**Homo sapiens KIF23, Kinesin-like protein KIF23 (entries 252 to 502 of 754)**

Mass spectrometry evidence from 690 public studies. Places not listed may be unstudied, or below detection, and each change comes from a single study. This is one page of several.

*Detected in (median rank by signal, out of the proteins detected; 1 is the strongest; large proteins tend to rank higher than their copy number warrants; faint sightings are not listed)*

DLD-1 cells | #2400 of 4600 (7 studies, 870 to 4200)
ChiPS4 cells | #2200 of 3900 (1 study)
HPAF-II cells | #1900 of 2700 (1 study)
UT-7 cells | #2800 of 5900 (1 study)
Ishikawa cells | #3000 of 6800 (1 study)
SH-SY5Y cells | #3300 of 8000 (10 studies, middle half 2300 to 3400)
fibroblasts (Homo sapiens with human cytomegalovirus) | #3000 of 6600 (1 study)
LPS141 cells | #3000 of 6600 (1 study)
Calu-3 cells | #3200 of 7400 (2 studies, 1100 to 5200)
urothelial tumor cells | #2200 of 3700 (1 study)
BxPC-3 cells | #2100 of 3300 (3 studies, 1600 to 2200)
WPMY-1 cells | #2000 of 3100 (1 study)
blastocyst | #2800 of 5800 (1 study)
imBMEP-A cells | #2200 of 3500 (1 study)
A431/CCKBR cells | #2200 of 3500 (1 study)
DU145 cells | #3000 of 6200 (2 studies, 2900 to 3000)
Capan-2 cells | #2300 of 3700 (2 studies, 1500 to 3100)
VCaP cells | #3000 of 6300 (2 studies, 2300 to 3700)
H441 cells | #2800 of 5400 (2 studies, 1700 to 3800)
PC-3 cells | #3100 of 7000 (4 studies, 2100 to 4300)
Huh7 xenograft tumor (Homo sapiens with Mus musculus) | #2500 of 4400 (1 study)
TEX cells | #3100 of 6800 (1 study)
telencephalic organoids | #2900 of 5900 (1 study)
BE(2)-C cells | #3300 of 7400 (1 study)
BT-474 cells | #3400 of 7700 (2 studies, 2600 to 4100)
LNCaP AI cells | #3100 of 6700 (1 study)
AsPC-1 cells | #2800 of 5300 (2 studies, 2600 to 3100)
hTERT RPE-1 cells | #3300 of 7100 (3 studies, 2600 to 3400)
brain microvascular endothelial cells | #3000 of 5900 (2 studies, 2200 to 3800)
LS180 cells | #4100 of 11000 (1 study)
urothelial cells | #3400 of 7500 (1 study)
iPSC-derived astrocytes | #2900 of 5200 (1 study)
HFF-1 cells | #2900 of 5400 (3 studies, 570 to 5400)
iPSC-derived cardiac cells | #3300 of 6800 (1 study)
KGN cells | #2300 of 3500 (1 study)
PLB-985 cells | #3000 of 5900 (1 study)
Expi293F cells | #2300 of 3400 (1 study)
OMM2.5 cells | #2300 of 3400 (1 study)
KURAMOCHI cells | #2900 of 5100 (1 study)
SW480 and SW620 cells | #2500 of 3700 (1 study)
NLF cells | #2400 of 3600 (1 study)
HMy2.C1R cells | #3600 of 7700 (1 study)
KG-1a cells | #3200 of 6000 (1 study)
AML cells | #3200 of 5700 (1 study)
SK-MEL-2 cells | #3400 of 6600 (1 study)
MFM223 and MDA-MB-231 cells | #3500 of 6900 (1 study)
T47D cells | #3300 of 5900 (3 studies, 1900 to 3600)
SD-1 cells | #3200 of 5700 (1 study)
Merkel cell carcinoma xenograft tumor (Homo sapiens with Mus musculus) | #4400 of 11000 (1 study)
iPSC-derived astrocytes (Homo sapiens with JC polyomavirus) | #3700 of 7600 (1 study)
HepG2 cells | #3600 of 7000 (10 studies, middle half 2900 to 4400)
neural progenitor cells | #3700 of 7500 (2 studies, 3200 to 4300)
N/TERT keratinocytes | #3000 of 4700 (1 study)
LS174T cells | #3300 of 6000 (1 study)
lung adenocarcinoma cells | #3600 of 7100 (2 studies, 3500 to 3800)
iPSC-derived neurons | #3400 of 6300 (2 studies, 2100 to 4800)
HFFF2 cells (Homo sapiens with Human betaherpesvirus 5) | #3600 of 6800 (1 study)
NB4 cells | #3400 of 6000 (1 study)
Ewing sarcoma xenograft tumors (Homo sapiens with Mus musculus) | #3300 of 5600 (1 study)
SKM-1 cells | #3400 of 6000 (1 study)
HPNE cells | #3100 of 4900 (1 study)
Kasumi-1 cells | #3200 of 5200 (2 studies, 2800 to 3500)
KM12C cells | #3600 of 6800 (1 study)
KM12SM cells | #3600 of 6700 (1 study)
keratinocytes | #2900 of 4200 (1 study)
LNCaP cells | #3500 of 6300 (1 study)
iPSC-derived cardiomyocyte differentiation culture | #3000 of 4400 (1 study)
germinal vesicle oocytes | #3500 of 6000 (1 study)
MM.1S cells | #3700 of 6800 (5 studies, 1400 to 4100)
HCCLM3 cells | #3500 of 5800 (1 study)
MOLM-13 cells | #4000 of 7600 (2 studies, 3900 to 4100)
dermal microvascular endothelial cells | #3800 of 6700 (2 studies, 3700 to 3800)
MV4-11 cells | #4200 of 8100 (2 studies, 3000 to 5300)
cancer-associated fibroblasts | #3700 of 6400 (1 study)
SET-2 cells | #3600 of 5900 (1 study)
CD4+ T cells | #4100 of 7700 (1 study)
cholangiocytes | #4000 of 7500 (1 study)
SW620 cells | #3900 of 6800 (3 studies, 3200 to 4100)
sperm | #4000 of 6800 (2 studies, 2800 to 5100)
MEG-01 cells | #4200 of 7400 (1 study)
OCI-AML3 cells | #3800 of 6000 (1 study)
EBC-1 cells | #4100 of 7100 (1 study)
LP-1 cells | #4400 of 8100 (1 study)
lymphoma cell lines | #4600 of 9100 (1 study)
OCI-AML5 cells | #3800 of 5900 (1 study)
HFFF-TERT fibroblasts (Homo sapiens with Human betaherpesvirus 5) | #4100 of 7000 (2 studies, 2900 to 5300)
A375R cells | #3700 of 5600 (1 study)
pancreatic cancer cells | #4100 of 7000 (2 studies, 4100 to 4200)
EOL-1 cells | #3800 of 5900 (1 study)
OCI-AML2 cells | #3900 of 6100 (1 study)
RS4;11 cells | #3800 of 5800 (1 study)
SNU-387 cells | #4100 of 6300 (2 studies, 3200 to 5000)
MM6 cells | #4000 of 5900 (1 study)
PL-21 cells | #4000 of 5700 (1 study)
OPM-2 cells | #4700 of 8100 (1 study)
CD8+ CAR-T cells | #4200 of 6400 (1 study)
H460 cells | #4300 of 6500 (1 study)
brain endothelial cells | #4900 of 8500 (1 study)
metastatic pancreatic ductal adenocarcinoma tumor | #4500 of 7000 (1 study)
iPSC-derived midbrain progenitor cells | #4400 of 6700 (1 study)
QBI-293 cells | #4500 of 7000 (1 study)
colon organoids | #4800 of 7500 (1 study)
GSC456 glioblastoma stem cells | #4600 of 7000 (1 study)
HFFF-TERT fibroblasts (Homo sapiens with human cytomegalovirus) | #4700 of 7300 (1 study)
PSN1 cells | #5400 of 8900 (1 study)
ovarian tumor | #4800 of 6800 (2 studies, 4400 to 5100)
iPSC-derived neuronal cells | #5000 of 7600 (1 study)
aortic endothelial cells | #5500 of 8600 (1 study)
SW1463 cells | #5700 of 8600 (1 study)
kidney endothelial cells | #5900 of 8500 (1 study)

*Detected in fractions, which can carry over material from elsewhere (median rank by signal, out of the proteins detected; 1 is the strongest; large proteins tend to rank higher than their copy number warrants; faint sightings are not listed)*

MOLM-14 cells, extracellular vesicles | #7 of 2800 (1 study)
KE-37 cells, centrosomes | #25 of 3000 (1 study)
HIPEC cells, extracellular vesicles | #34 of 2200 (1 study)
U2OS cells, SDS-insoluble fraction | #30 of 1000 (1 study)
HIPEC cells, extracellular vesicles (Homo sapiens with Human betaherpesvirus 5) | #62 of 2300 (1 study)
H1299 cells, nuclear inclusions | #83 of 3300 (1 study)
PANC-1 cells, extracellular vesicles | #95 of 2500 (1 study)
HEK293T cells, SDS-insoluble fraction | #37 of 280 (1 study)
DOK cells, migrasomes | #110 of 2300 (1 study)
Huh7 cells, nucleus | #180 of 4200 (1 study)
HEK293T cells, lysosomes | #180 of 2700 (1 study)
Jurkat cells, extracellular vesicles | #230 of 3100 (2 studies, 3 to 450)
Man-13 embryonic stem cells, culture medium | #200 of 2300 (1 study)
ARPE-19 cells, extracellular vesicles | #180 of 1700 (1 study)
H1299 cells, extracellular vesicles | #110 of 640 (1 study)
fibroblasts, nucleus (Homo sapiens with Murine respirovirus) | #360 of 6600 (1 study)
fibroblasts, nucleus | #400 of 6600 (1 study)
HCT116 cells, mitochondria | #260 of 2700 (1 study)
OMM2.5 cells, extracellular vesicles | #200 of 1600 (1 study)
brain microvascular endothelial cells, extracellular vesicles | #200 of 1500 (1 study)
MCF10A cells, extracellular vesicles | #190 of 1000 (1 study)
LAPC-4 cells, extracellular vesicles | #470 of 5600 (1 study)
HT-29 cells, extracellular vesicles | #320 of 2300 (1 study)
HEK293T cells, extracellular vesicles | #330 of 2300 (4 studies, 17 to 470)
MDA-MB-231 cells, extracellular vesicles | #300 of 1800 (2 studies, 180 to 420)
SW480 cells, extracellular vesicles | #320 of 2000 (1 study)
brain microvascular endothelial cells, extracellular vesicles (Homo sapiens with Escherichia coli) | #250 of 1200 (1 study)
HBEC34-KT cells, culture medium | #520 of 5000 (1 study)
A3.01 cells, extracellular vesicles | #210 of 770 (1 study)
HEK293 cells, chromatin | #520 of 4500 (1 study)
HEK293 cells, exported nanoparticle-condensate complexes | #410 of 2500 (1 study)
MIA PaCa-2 cells, culture medium | #430 of 2600 (1 study)
induced pluripotent stem cells, culture medium | #340 of 1600 (1 study)
fibroblasts, organelles | #730 of 6700 (1 study)
HAP1 cells, nucleus | #440 of 2400 (1 study)
PC-3 cells, extracellular vesicles | #300 of 1000 (1 study)
RPE1 cells, chromatin | #640 of 4600 (1 study)
16HBE14o- cells, microvesicles (Homo sapiens with Mycobacteroides abscessus) | #700 of 4500 (1 study)
16HBE14o- cells, microvesicles | #640 of 3800 (1 study)
fibroblasts, organelles (Homo sapiens with Murine respirovirus) | #920 of 6700 (1 study)
MCF-7 cells, extracellular vesicles | #530 of 2000 (1 study)
HAP1 cells, mitochondria | #640 of 2700 (1 study)
HEK293 cells, mitochondria | #670 of 2900 (3 studies, 580 to 700)
KM12L4a cells, culture medium | #670 of 2700 (1 study)
trophectoderm stem cells, extracellular vesicles | #680 of 2300 (1 study)
K562 cells, lysosomal insoluble fraction | #850 of 3600 (1 study)
BEAS-2B cells, nucleus | #910 of 3600 (1 study)
HEK293T cells, mitochondria | #820 of 2800 (1 study)
PNT2 cells, membranes | #880 of 3000 (1 study)
KBM-7 cells, chromatin | #920 of 3200 (1 study)
naive pluripotent stem cells, chromatin | #1200 of 5600 (1 study)
IMR-90 cells, insoluble fraction | #1400 of 7300 (1 study)
HEK293 cells, Sarkosyl-soluble fraction | #980 of 3300 (1 study)
LS1034 cells, culture medium | #1400 of 5700 (1 study)
HEK293F cells, nucleus | #1400 of 5100 (1 study)
Huh7 cells, cytoplasm | #1600 of 5700 (1 study)

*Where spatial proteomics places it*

nucleus | U2OS cells, NCI-H727 cells, THP-1 cells
chromatin | U2OS cells, CFBE41o- cells

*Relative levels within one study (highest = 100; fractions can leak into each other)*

upper aerodigestive tract cancer cell lines 100, esophagus cancer cell lines 95, urinary tract cancer cells 90, central nervous system cancer cell lines 86, down to biliary tract cancer cell lines 43
BT-20 cells 100, SUM149PT cells 81, HCC38 cells 76, CAL-51 cells 70, down to HCC1419 cells 48
HEL92.1.7 cells 100, HL-60 cells 60, U-937 cells 55, ML-2 cells 51, down to Mono-Mac-6 cells 10
MHH-CALL-2 cells 100, MOLT-3 cells 96, LC4-1 cells 95, KARPAS-45 cells 88, down to TALL-104 cells 36
MDA-MB-453 cells extracellular vesicles 100, MCF7 cells extracellular vesicles 48, ZR-75 cells extracellular vesicles 23, MDA-MB-231 cells extracellular vesicles 18
PNT2 cells membranes 100, SK-BR-3 cells membranes 27, Caco-2 cells membranes 18
induced pluripotent stem cells 100, iPSC-derived endothelial cells 9, HUVEC 6
fractions of trophectoderm stem cells: extracellular vesicles 100, whole 10
CAL-33 cells 100, HEK293T cells 75, SK-N-AS cells 51, Jurkat cells 44
PH5CH hepatocytes 100, HuH-6 cells 97, HLE cells 90, HLF cells 89, down to HepG2 cells 7
BLM cells 100, LPS141 cells 95, NCI-H2030 cells 86, NCI-H1975 cells 76, down to K562 cells 44
Panc 10.05 cells 100, MIA PaCa-2 cells 73, SW1990 cells 63, PANC-1 cells 48, down to AsPC-1 cells 26
PH5CM-LTb1 cells 100, PH5CH cells 94, Huh-6 cells 92, PH5CH-LTm cells 86, down to HepG2 cells 6
NCI-H1437 cells culture medium 100, NCI-H1975 cells culture medium 48, NCI-H23 cells culture medium 16
NBL-S cells 100, NLF cells 63, SH-SY5Y cells 47
GIN31 cells 100, GIN8 cells 74, GIN28 cells 30, astrocytes 11
NIH:OVCAR-3 cells 100, CaOV3 cells 93, JHOC-5 cells 83, OVSAHO cells 73, down to KURAMOCHI cells 30
fractions of neural stem cells: nucleus 100, whole 27, cytosol 26
K562 cells 100, MOLM-16 cells 64, NOMO-1 cells 36
fractions of HEK293T cells: whole 100, microsomes 49, REEP5-positive ER membrane vesicles 40
fractions of HEK293T cells: whole 100, microsomes 50, SEC61b-positive ER membrane vesicles 45
fractions of MDA-MB-231 cells: blebbisomes 100, motile vesicles 60, large extracellular vesicles 20, small extracellular vesicles 6

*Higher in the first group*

dBET6-resistant vs parental — human A1847 ovarian cancer cells — 1.6× (n=4)
thalidomide-degrader-resistant vs parental — human A1847 ovarian cancer cells — 1.6× (n=4)
CR-1-31-B (10 nM, 36 h) vs DMSO — human A375 melanoma cells — 1.8× (n=4)
CR-1-31-B (10 nM, 36 h) vs DMSO — BRAF-inhibitor-resistant human A375R melanoma cells selected with PLX4032 — 1.6× (n=4)
EBV infection (4 days) vs uninfected — primary B cells isolated from human peripheral blood and cultured — 15× (n=3)
EBV infection (7 days) vs uninfected — primary B cells isolated from human peripheral blood and cultured — 11× (n=3)
EBV infection (14 days) vs uninfected — primary B cells isolated from human peripheral blood and cultured — 5.3× (n=3)
EBV infection (28 days) vs uninfected — primary B cells isolated from human peripheral blood and cultured — 6× (n=3)
BT-549 triple-negative breast cancer cells vs non-tumorigenic MCF-10A cells — human BT-549 breast cancer cells vs human MCF-10A breast epithelial cells — 5.8× (n=9)
cysteine vs untreated — human cultured cells — 1.9× (n=3)
polychromatophilic stage vs late basophilic stage — FACS-sorted erythroid cells from in vitro differentiation of human CD34+ hematopoietic stem and progenitor cells — 1.6× (n=4)
V8 protease (24 h) vs vehicle control — culture medium of human HaCaT keratinocytes — 3.5× (n=5)
chloroquine vs untreated — human Hap1 cells — 1.4× (n=2)
BRG1 knockout after 8 months vs early time point — human HCT116 colorectal cancer cells — 1.5× (n=2)
auranofin vs untreated control — human HCT116 colorectal carcinoma cells — 1.9× (n=3)
heat shock vs control — crude chromatin fraction of human HEK293 cells — 1.8× (n=3)
heat shock followed by recovery vs control — crude chromatin fraction of human HEK293 cells — 1.8× (n=3)
chronic heat stress 39 °C for 1 day vs 37 °C, wild type — human HEK293T cells — 2.1× (n=3)
chronic heat stress 39 °C for 1 day vs 37 °C, Hsp90α knockout — human HEK293T cells — 1.8× (n=3)
MLN4924 vs DMSO in complete medium — human HEK293T cells — 2× (n=4)
MLN4924 vs DMSO in cysteine-free medium — human HEK293T cells — 1.8× (n=4)
LYSET knockout vs wild type — lysosomes purified from human HEK293T cells — 2.5× (n=3)
day 11 vs day 7 of culture — human hematopoietic stem cells cultured ex vivo — quantified only in Day 11 (n=4)
HCMV infection (48 h) vs mock, in wild-type cells — human HFF-1 foreskin fibroblasts — 3.5× (n=4)
HCMV infection (72 h) vs mock, in wild-type cells — human HFF-1 foreskin fibroblasts — 10× (n=4)
HCMV infection (48 h) vs mock, in ZAP knockout cells — human HFF-1 foreskin fibroblasts — 2.4× (n=4)
HCMV infection (72 h) vs mock, in ZAP knockout cells — human HFF-1 foreskin fibroblasts — 8.3× (n=4)
MG132 (from 2 h after infection) vs no MG132, in vaccinia virus infection at 12 h — human HFFF-TERT fibroblasts — 1.8× (n=3)
NCGC-6782 (1 µM, 24 h) vs DMSO — human HT-1080 cells — 1.7× (n=4)
50 µM mitragynine (24 h) vs DMSO vehicle — human HT-29 colorectal adenocarcinoma cells — 1.9× (n=5)
6 h (S phase) vs 0 h after release from palbociclib arrest — human hTERT-RPE-1 cells synchronised with palbociclib — 1.7× (n=2)
10 h (G2) vs 0 h after release from palbociclib arrest — human hTERT-RPE-1 cells synchronised with palbociclib — 2.9× (n=2)
15 h (M/early G1) vs 0 h after release from palbociclib arrest — human hTERT-RPE-1 cells synchronised with palbociclib — 4.7× (n=2)
iPSC 201B7 vs parental dermal fibroblasts — human induced pluripotent stem cells 201B7 vs human dermal fibroblasts HDF1388 in culture — 2.8× (n=3)
passage 0 vs day 17 of differentiation — human induced pluripotent stem cells differentiated into keratinocytes in culture — 1.9× (n=5)
day 7 of differentiation vs day 0 iPSCs — human Ff-I01 iPSCs differentiated into hepatocyte-like cells in 2D culture — 2.2× (n=3)
day 9 of differentiation vs day 0 iPSCs — human Ff-I01 iPSCs differentiated into hepatocyte-like cells in 2D culture — 2.1× (n=3)
basal-out suspension culture vs Matrigel culture, both in differentiation medium for 6 days — human jejunal enteroids derived from adult stem cells — 2.4× (n=4)
activation for 18 h vs unstimulated — human Jurkat T cells — 2.1× (n=3)
G2 phase vs G1 phase — human K562 cells separated by centrifugal elutriation — 1.7× (n=3)
PUM2 siRNA vs non-targeting siRNA — human KGN granulosa tumor cells — 2.1× (n=3)
doxycycline-induced expanded PABPN1 (Ala16) vs vehicle — soluble nuclear fraction of human MB135 myoblasts with inducible PABPN1 Ala16 — 1.6× (n=3)
long-term estrogen-deprived (LTED) vs parental, both serum-starved and unstimulated — human MCF7 breast cancer cells — 1.5× (n=3)
tamoxifen-resistant (TAMR) vs parental, both serum-starved and unstimulated — human MCF7 breast cancer cells — 1.8× (n=3)
Melbourne Medium vs conventional DMEM, both in 2D culture — human MDA-MB-231 breast cancer cells — 1.5× (n=4)
CX-5461 (18 h) vs untreated — human MDA-MB-231 breast cancer cells — 1.5× (n=5)
MDA-MB-231 triple-negative breast cancer cells vs non-tumorigenic MCF-10A cells — human MDA-MB-231 breast cancer cells vs human MCF-10A breast epithelial cells — 5.4× (n=9)
talazoparib (50 nM, 48 h) vs DMSO — human MEL202 uveal melanoma cells with SF3B1 R625G mutation — 1.5× (n=3)
wheldone (1 µM, 24 h) vs DMSO — human OV81.2 ovarian cancer cells — 1.7× (n=3)
sotorasib plus JWJ-01-306 vs sotorasib alone (5 days) — human pancreatic ductal adenocarcinoma cells — 1.7× (n=3)
signet ring carcinoma cells vs non-cancerous epithelial cells — laser-microdissected cells from formalin-fixed prostate tissue of a patient with signet ring cell carcinoma — quantified only in signet ring cells (n=3)
JNJ-64619178 plus indisulam (96 h) vs DMSO — human PSN1 pancreatic cancer cells — 1.6× (n=8)
day 3 vs day 0 of neuronal induction, 3D culture — human ReNcell neural stem cells differentiated into neurons — 1.9× (n=2)
day 8 vs day 0 of neuronal induction, 3D culture — human ReNcell neural stem cells differentiated into neurons — 2.7× (n=2)
day 18 vs day 0 of neuronal induction, 3D culture — human ReNcell neural stem cells differentiated into neurons — 3.6× (n=2)
48 h after enzymatic dissociation vs undissociated monolayer — human induced pluripotent stem cell-derived retinal pigment epithelium monolayers — 3.6× (n=3)
differentiated vs undifferentiated, wild type — human SH-SY5Y neuroblastoma cells — 4.8× (n=3)
retinoic acid in 10% FBS for 6 days vs undifferentiated — human SH-SY5Y neuroblastoma cells — 1.6× (n=3)
retinoic acid in 3% FBS for 6 days vs undifferentiated — human SH-SY5Y neuroblastoma cells — 1.6× (n=3)
MZ1-resistant vs parental — human SUM159 breast cancer cells — 2.2× (n=4)
oxaliplatin vs untreated, both with scramble siRNA — human SW620 colorectal cancer cells — 11× (n=3)